== Gallus gallus PSMD3 Proteasome 26S subunit, non-ATPase 3 [A0A1D5NXL7] ==

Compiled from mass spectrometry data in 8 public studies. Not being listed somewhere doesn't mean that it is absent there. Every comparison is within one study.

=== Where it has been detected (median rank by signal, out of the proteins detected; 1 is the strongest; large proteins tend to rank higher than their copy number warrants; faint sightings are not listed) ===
- midbrain | no. 180 of 5800 (1 study)
- DT40 cells | no. 280 of 5100 (2 studies, 280 to 290)
- embryonic fibroblasts | no. 260 of 2300 (1 study)
- chondrogenic micromass culture | no. 490 of 5900 (1 study)
- brain | no. 700 of 6300 (1 study)
- bursa of Fabricius (Gallus gallus with Reticuloendotheliosis virus) | no. 1200 of 5600 (1 study)
- liver | no. 1400 of 5300 (1 study)

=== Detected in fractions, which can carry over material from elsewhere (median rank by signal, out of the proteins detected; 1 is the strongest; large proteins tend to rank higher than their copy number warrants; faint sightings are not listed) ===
- DT40 cells, chromatin | no. 850 of 4200 (1 study)